== Rattus norvegicus Protein LZIC (Lzic) ==

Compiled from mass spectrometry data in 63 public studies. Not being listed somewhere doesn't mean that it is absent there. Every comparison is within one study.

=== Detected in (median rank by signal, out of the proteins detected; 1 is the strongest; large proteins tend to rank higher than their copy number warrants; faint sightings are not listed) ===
  spleen | #690 of 2600 (1 study)
  oligodendrocyte precursor cells | #820 of 3400 (1 study)
  testis | #820 of 3000 (4 studies, 670 to 1100)
  lung | #1400 of 5100 (3 studies, 1000 to 3700)
  trigeminal ganglion | #1400 of 4800 (1 study)
  skeletal muscle | #1000 of 2600 (2 studies, 780 to 1200)
  PC12 cells | #1100 of 2900 (2 studies, 1000 to 1200)
  cortical neurons | #1200 of 3300 (2 studies, 710 to 1600)
  spermatids | #1400 of 4200 (1 study)
  spermatocytes | #1500 of 4300 (1 study)
  left ventricle | #1700 of 5400 (1 study)
  heart | #1500 of 4200 (8 studies, middle half 580 to 2000)
  right ventricle | #1700 of 5300 (1 study)
  left atrium | #1700 of 5600 (1 study)
  cerebellar white matter | #1700 of 4900 (1 study)
  right atrium | #1800 of 5700 (1 study)
  NR8383 cells | #1900 of 6000 (1 study)
  kidney | #1800 of 5100 (5 studies, 1300 to 3000)
  heart ventricle | #1200 of 2100 (1 study)
  cerebellum molecular layer | #2000 of 5100 (1 study)
  brain | #1600 of 3100 (6 studies, 1300 to 3300)
  INS-1 832/13 cells | #1700 of 3200 (1 study)
  RCS cells | #1800 of 3400 (1 study)
  heart left ventricle | #1800 of 3300 (4 studies, 1600 to 2300)
  spinal cord | #2400 of 5500 (4 studies, 870 to 3400)
  liver | #1900 of 3300 (6 studies, 970 to 3100)
  nucleus accumbens | #2600 of 5900 (2 studies, 2000 to 3200)
  astrocytes | #2000 of 3700 (1 study)
  hippocampus | #2500 of 4800 (7 studies, 2200 to 2900)
  primitive heart tube | #3000 of 7100 (1 study)
  neurointermediate lobe of pituitary | #3100 of 7400 (2 studies, 2900 to 3200)
  prostate | #2300 of 3900 (1 study)
  cardiomyocytes | #2600 of 4700 (2 studies, 2300 to 2900)
  kidney tubules | #3100 of 5900 (1 study)
  heart primordium | #3400 of 7200 (1 study)
  frontal cortex | #3100 of 5800 (2 studies, 2800 to 3400)
  Sertoli cells | #2700 of 4400 (1 study)
  medial prefrontal cortex | #2800 of 4500 (1 study)
  bone marrow mesenchymal stromal cells | #3700 of 7300 (1 study)
  INS-1 cells | #2900 of 4600 (1 study)
  glomerulus | #3400 of 6200 (1 study)
  cultured neuronal cells | #3900 of 6300 (1 study)
  INS-1E cells | #6700 of 10000 (1 study)

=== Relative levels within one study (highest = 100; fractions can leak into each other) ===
  heart 100, testis 89, spleen 73, skeletal muscle 62, down to liver 29
  fractions of INS-1E cells: cytoplasm 100, whole 21, nucleus 3

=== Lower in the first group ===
  colonic epithelial cells isolated from male Wistar Munich rats | bile acid diet (1% w/w, 10 days) vs control diet | 1.6× (n=5)
  neonatal rat ventricular myocytes in culture | Tbx18 transduction vs GFP transduction | 1.4× (n=5)

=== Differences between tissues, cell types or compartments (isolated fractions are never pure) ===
  femoral bone tissue of rats | defect callus with scaffold vs contralateral bone, diabetic rats, 21 days | 1.3× higher (n=4)
  Rattus norvegicus INS-1E cells | cytoplasm vs total lysate | 3.6× higher (n=3)
  Rattus norvegicus | skeletal muscle vs liver, both fresh frozen | 2.9× higher (n=4)
  Rattus norvegicus | leg muscle vs kidney | 1.5× higher (n=4)
  Rattus norvegicus | testis vs liver, both fresh frozen | 5× higher (n=4)
  Rattus norvegicus | testis vs kidney | 1.9× higher (n=4)
  Rattus norvegicus | testis vs liver | 2.8× higher (n=3)